## TCA-cycle organic acids in mouse spinal cord after a high-fat, high-sucrose versus a low-fat diet

Adult female C57BL/6J mice ate either a high-fat, high-sucrose diet, which models a Western diet, or a low-fat control diet for about seven weeks. Snap-frozen spinal cord was then profiled by gas chromatography–mass spectrometry for TCA-cycle intermediates and related acids. Whether these animals had a spinal cord injury is not stated.

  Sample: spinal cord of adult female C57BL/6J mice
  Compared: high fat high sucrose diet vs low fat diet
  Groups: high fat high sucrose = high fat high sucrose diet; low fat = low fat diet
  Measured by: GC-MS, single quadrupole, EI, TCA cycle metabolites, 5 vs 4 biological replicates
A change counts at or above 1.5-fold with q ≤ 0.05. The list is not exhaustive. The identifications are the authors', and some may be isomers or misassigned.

Of 12 compounds compared, none was higher and 1 lower in “high fat high sucrose” than in “low fat”.

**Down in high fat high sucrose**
Compound,Fold
2-Oxoglutaric acid,2.4-fold

2-Oxoglutarate is lower, and it falls to a similar extent with the high-fat and ketogenic diets, which points to a shared effect of dietary fat and not of sucrose. 2-Oxoglutarate is chemically labile, so differences in how samples were handled could also contribute.